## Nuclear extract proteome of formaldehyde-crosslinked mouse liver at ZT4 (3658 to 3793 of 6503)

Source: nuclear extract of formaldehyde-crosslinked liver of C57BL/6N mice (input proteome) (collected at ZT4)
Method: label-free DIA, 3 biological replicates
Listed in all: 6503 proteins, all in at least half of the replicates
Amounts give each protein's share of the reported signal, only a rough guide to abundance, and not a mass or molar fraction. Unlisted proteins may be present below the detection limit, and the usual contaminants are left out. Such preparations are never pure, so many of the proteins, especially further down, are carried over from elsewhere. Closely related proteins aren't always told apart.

{"gene": "Rap1gds1", "amount (ppm)": 16, "known location": "cytoplasm and cytosol"}
{"gene": "Rabep1", "amount (ppm)": 16, "known location": "cytoplasm and early endosome"}
{"gene": "Hmga2", "amount (ppm)": 16, "known location": "nucleus"}
{"gene": "Gatc", "amount (ppm)": 16, "known location": "mitochondrion"}
{"gene": "Atf2", "amount (ppm)": 16, "known location": "nucleus and cytoplasm"}
{"gene": "Appl1", "amount (ppm)": 16, "known location": "early endosome membrane and nucleus"}
{"gene": "Stk38", "amount (ppm)": 16, "known location": "nucleus and cytoplasm"}
{"gene": "Dcun1d1", "amount (ppm)": 16, "known location": "nucleus and cytoplasm"}
{"gene": "Cdc73", "amount (ppm)": 16, "known location": "nucleus"}
{"gene": "Txlng", "amount (ppm)": 16, "known location": "nucleus and cytoplasm"}
{"gene": "Alas1", "amount (ppm)": 16, "known location": "mitochondrion"}
{"gene": "Atp6v1c1", "amount (ppm)": 16, "known location": "cytoplasmic vesicle and secretory vesicle"}
{"gene": "Exosc6", "amount (ppm)": 16, "known location": "cytoplasm and nucleus"}
{"gene": "Ubxn6", "amount (ppm)": 16, "known location": "cytoplasm and cytosol"}
{"gene": "Fam234a", "amount (ppm)": 16, "known location": "membrane"}
{"gene": "Ddx50", "amount (ppm)": 16, "known location": "nucleus and nucleolus"}
{"gene": "Abcd1", "amount (ppm)": 16, "known location": "peroxisome and mitochondrion"}
{"gene": "Arsb", "amount (ppm)": 16, "known location": "lysosome and cell surface"}
{"gene": "Cabin1", "amount (ppm)": 16, "known location": ""}
{"gene": "Ogfod3", "amount (ppm)": 15, "known location": "membrane"}
{"gene": "Dffa", "amount (ppm)": 15, "known location": "cytoplasm"}
{"gene": "Ankrd17", "amount (ppm)": 15, "known location": "cytoplasm and nucleus"}
{"gene": "Glrx5", "amount (ppm)": 15, "known location": "mitochondrion"}
{"gene": "Nutf2", "amount (ppm)": 15, "known location": "cytoplasm and cytosol"}
{"gene": "Gpc6", "amount (ppm)": 15, "known location": "cell membrane and secreted"}
{"gene": "Plek", "amount (ppm)": 15, "known location": ""}
{"gene": "Prmt5", "amount (ppm)": 15, "known location": "cytoplasm and nucleus"}
{"gene": "Rfc4", "amount (ppm)": 15, "known location": "nucleus"}
{"gene": "Rrm1", "amount (ppm)": 15, "known location": "cytoplasm"}
{"gene": "Tdrd7", "amount (ppm)": 15, "known location": "cytoplasm"}
{"gene": "Mrtfb", "amount (ppm)": 15, "known location": "nucleus"}
{"gene": "Taf9b", "amount (ppm)": 15, "known location": "nucleus"}
{"gene": "Cfb", "amount (ppm)": 15, "known location": "secreted and cell surface"}
{"gene": "Ep400", "amount (ppm)": 15, "known location": "nucleus"}
{"gene": "Mre11", "amount (ppm)": 15, "known location": "nucleus and chromosome"}
{"gene": "Commd7", "amount (ppm)": 15, "known location": "cytoplasmic vesicle"}
{"gene": "Gpld1", "amount (ppm)": 15, "known location": "secreted"}
{"gene": "Acy1", "amount (ppm)": 15, "known location": "cytoplasm"}
{"gene": "Msrb2", "amount (ppm)": 15, "known location": "mitochondrion"}
{"gene": "Hip1", "amount (ppm)": 15, "known location": "cytoplasm and nucleus"}
{"gene": "Mink1", "amount (ppm)": 15, "known location": "cytoplasm and postsynaptic density"}
{"gene": "Dock7", "amount (ppm)": 15, "known location": "cell projection and axon"}
{"gene": "Fyb1", "amount (ppm)": 15, "known location": "cytoplasm and nucleus"}
{"gene": "Thumpd1", "amount (ppm)": 15, "known location": ""}
{"gene": "Nek7", "amount (ppm)": 15, "known location": "nucleus and cytoplasm"}
{"gene": "Atxn3", "amount (ppm)": 15, "known location": "nucleus and lysosome"}
{"gene": "Efr3a", "amount (ppm)": 15, "known location": "cell membrane and cytoplasm"}
{"gene": "Ube2j1", "amount (ppm)": 15, "known location": "endoplasmic reticulum"}
{"gene": "Cnpy3", "amount (ppm)": 15, "known location": "endoplasmic reticulum"}
{"gene": "Ogn", "amount (ppm)": 15, "known location": "secreted and extracellular space"}
{"gene": "Fat1", "amount (ppm)": 15, "known location": ""}
{"gene": "S100a1", "amount (ppm)": 15, "known location": "cytoplasm and sarcoplasmic reticulum"}
{"gene": "F8a1", "amount (ppm)": 15, "known location": "cytoplasm and nucleus"}
{"gene": "Ppp1r9b", "amount (ppm)": 15, "known location": "cytoplasm and cytoskeleton"}
{"gene": "Naa35", "amount (ppm)": 15, "known location": "cytoplasm"}
{"gene": "Pde2a", "amount (ppm)": 15, "known location": "cytoplasm and mitochondrion"}
{"gene": "Jund", "amount (ppm)": 15, "known location": "nucleus"}
{"gene": "Casp7", "amount (ppm)": 15, "known location": "cytoplasm and cytosol"}
{"gene": "Cog1", "amount (ppm)": 15, "known location": "Golgi"}
{"gene": "Vps13c", "amount (ppm)": 15, "known location": "mitochondrion and lipid droplet"}
{"gene": "Nfrkb", "amount (ppm)": 15, "known location": "nucleus"}
{"gene": "Cog8", "amount (ppm)": 15, "known location": "Golgi"}
{"gene": "Pde3a", "amount (ppm)": 15, "known location": "membrane and cytoplasm"}
{"gene": "Setd1a", "amount (ppm)": 15, "known location": "nucleus and chromosome"}
{"gene": "Naa38", "amount (ppm)": 15, "known location": "cytoplasm and nucleus"}
{"gene": "Fhip2a", "amount (ppm)": 15, "known location": ""}
{"gene": "Fermt3", "amount (ppm)": 15, "known location": "cell projection and podosome"}
{"gene": "Pdpk1", "amount (ppm)": 15, "known location": "cytoplasm and nucleus"}
{"gene": "Psmb10", "amount (ppm)": 15, "known location": "cytoplasm and nucleus"}
{"gene": "Iws1", "amount (ppm)": 15, "known location": "nucleus"}
{"gene": "Mapt", "amount (ppm)": 15, "known location": "cytoplasm and cytosol"}
{"gene": "Usp40", "amount (ppm)": 15, "known location": ""}
{"gene": "Rcn1", "amount (ppm)": 15, "known location": "endoplasmic reticulum"}
{"gene": "Fastkd2", "amount (ppm)": 15, "known location": "mitochondrion"}
{"gene": "Pros1", "amount (ppm)": 15, "known location": "secreted"}
{"gene": "Enpp1", "amount (ppm)": 15, "known location": "cell membrane and basolateral cell membrane"}
{"gene": "Tars3", "amount (ppm)": 15, "known location": "cytoplasm and nucleus"}
{"gene": "Atp2b1", "amount (ppm)": 15, "known location": "cell membrane and basolateral cell membrane"}
{"gene": "Ptprj", "amount (ppm)": 15, "known location": "cell membrane and cell projection"}
{"gene": "Rnaseh2a", "amount (ppm)": 15, "known location": "nucleus"}
{"gene": "Trim21", "amount (ppm)": 15, "known location": "cytoplasm and cytoplasmic vesicle"}
{"gene": "Bcl2l13", "amount (ppm)": 15, "known location": "mitochondrion"}
{"gene": "Stx8", "amount (ppm)": 15, "known location": "membrane"}
{"gene": "Mindy1", "amount (ppm)": 15, "known location": ""}
{"gene": "Trex1", "amount (ppm)": 15, "known location": "nucleus and cytoplasm"}
{"gene": "Washc1", "amount (ppm)": 15, "known location": "early endosome membrane and recycling endosome membrane"}
{"gene": "Ubqln4", "amount (ppm)": 15, "known location": "nucleus and cytoplasm"}
{"gene": "Ints4", "amount (ppm)": 15, "known location": "nucleus and cytoplasm"}
{"gene": "Gsk3a", "amount (ppm)": 15, "known location": ""}
{"gene": "Shank3", "amount (ppm)": 15, "known location": "cytoplasm and synapse"}
{"gene": "Mrpl47", "amount (ppm)": 15, "known location": "mitochondrion"}
{"gene": "Ipo4", "amount (ppm)": 15, "known location": "cytoplasm and nucleus"}
{"gene": "Sap30l", "amount (ppm)": 15, "known location": "nucleus and nucleolus"}
{"gene": "Errfi1", "amount (ppm)": 15, "known location": "cytoplasm and cell membrane"}
{"gene": "Csrp2", "amount (ppm)": 15, "known location": "nucleus"}
{"gene": "Mboat7", "amount (ppm)": 15, "known location": "endoplasmic reticulum"}
{"gene": "Znf330", "amount (ppm)": 15, "known location": "nucleus and nucleolus"}
{"gene": "Pus10", "amount (ppm)": 15, "known location": "nucleus and cytoplasm"}
{"gene": "Msr1", "amount (ppm)": 15, "known location": "membrane"}
{"gene": "Ntpcr", "amount (ppm)": 15, "known location": ""}
{"gene": "Rbm22", "amount (ppm)": 15, "known location": "nucleus and cytoplasm"}
{"gene": "Smpd2", "amount (ppm)": 15, "known location": "cell membrane"}
{"gene": "Ubl5", "amount (ppm)": 15, "known location": "cytoplasm and nucleus"}
{"gene": "Ttc1", "amount (ppm)": 15, "known location": ""}
{"gene": "Swi5", "amount (ppm)": 15, "known location": "nucleus"}
{"gene": "Sts", "amount (ppm)": 15, "known location": "microsome membrane and endoplasmic reticulum"}
{"gene": "Mideas", "amount (ppm)": 15, "known location": ""}
{"gene": "Tigar", "amount (ppm)": 15, "known location": "cytoplasm and nucleus"}
{"gene": "Brd3", "amount (ppm)": 15, "known location": "nucleus and chromosome"}
{"gene": "Pir", "amount (ppm)": 15, "known location": "nucleus and cytoplasm"}
{"gene": "Nelfcd", "amount (ppm)": 15, "known location": "nucleus"}
{"gene": "Gtf3c3", "amount (ppm)": 15, "known location": ""}
{"gene": "Sult1c2", "amount (ppm)": 15, "known location": "cytoplasm and lysosome"}
{"gene": "Glrx2", "amount (ppm)": 15, "known location": "mitochondrion and nucleus"}
{"gene": "Creld1", "amount (ppm)": 15, "known location": "membrane"}
{"gene": "Gmfb", "amount (ppm)": 15, "known location": ""}
{"gene": "Sgpp1", "amount (ppm)": 15, "known location": "endoplasmic reticulum and cell membrane"}
{"gene": "Kif1c", "amount (ppm)": 15, "known location": "cytoplasm and cytoskeleton"}
{"gene": "Gdi1", "amount (ppm)": 15, "known location": "cytoplasm and Golgi"}
{"gene": "Irf6", "amount (ppm)": 15, "known location": "nucleus and cytoplasm"}
{"gene": "Map2k3", "amount (ppm)": 15, "known location": ""}
{"gene": "Rsrc1", "amount (ppm)": 15, "known location": "nucleus and cytoplasm"}
{"gene": "Ctu2", "amount (ppm)": 15, "known location": "cytoplasm"}
{"gene": "Usp30", "amount (ppm)": 15, "known location": "mitochondrion"}
{"gene": "Csk", "amount (ppm)": 15, "known location": "cytoplasm and cell membrane"}
{"gene": "Akap13", "amount (ppm)": 15, "known location": "cytoplasm and cytosol"}
{"gene": "Cfdp1", "amount (ppm)": 15, "known location": "chromosome and centromere"}
{"gene": "Slx9", "amount (ppm)": 15, "known location": "nucleus and nucleolus"}
{"gene": "Bag5", "amount (ppm)": 15, "known location": ""}
{"gene": "Med27", "amount (ppm)": 15, "known location": "nucleus"}
{"gene": "Mtmr1", "amount (ppm)": 15, "known location": "cell membrane and cytoplasm"}
{"gene": "Mrpl18", "amount (ppm)": 15, "known location": "mitochondrion"}
{"gene": "Otud7b", "amount (ppm)": 15, "known location": "cytoplasm and nucleus"}
{"gene": "Bloc1s2", "amount (ppm)": 15, "known location": "cytoplasm and cytoskeleton"}
{"gene": "Tnpo2", "amount (ppm)": 15, "known location": "cytoplasm and nucleus"}
{"gene": "Sox6", "amount (ppm)": 15, "known location": "nucleus and cytoplasm"}